# Homo sapiens Sorbitol dehydrogenase (HEL-S-95n) [V9HW89]

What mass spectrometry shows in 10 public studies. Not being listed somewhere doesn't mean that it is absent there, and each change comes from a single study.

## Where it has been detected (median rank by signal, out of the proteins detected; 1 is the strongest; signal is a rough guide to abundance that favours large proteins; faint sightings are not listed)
blood platelets  no. 1000 of 4100 (1 study)
HMC3 cells  no. 1500 of 8200 (1 study)
colon mucosa  no. 960 of 3100 (2 studies, 950 to 970)
pancreas  no. 870 of 2600 (2 studies, 870 to 880)
T24 cells  no. 1900 of 5700 (1 study)
breast  no. 2200 of 7300 (1 study)

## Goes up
surgically resected breast tissue from patients with triple-negative breast cancer | triple-negative breast tumor vs matched adjacent non-tumor tissue | 3.5-fold (n=9)
formalin-fixed paraffin-embedded tissue from colorectal cancer patients | primary colorectal cancer tumour vs normal colon tissue | 2.1-fold (n=16)
colorectal adenocarcinoma tissue of colorectal cancer patients vs colonic mucosa of colorectal cancer patients | colorectal adenocarcinoma vs matched benign colonic mucosa | 1.5-fold (n=15)
human induced pluripotent stem cells undergoing hepatogenic differentiation | day 12 of HC3X differentiation vs day 0 undifferentiated | 2.7-fold (n=4)
human induced pluripotent stem cells undergoing hepatogenic differentiation | day 20 of HC3X differentiation vs day 0 undifferentiated | 7.8-fold (n=4)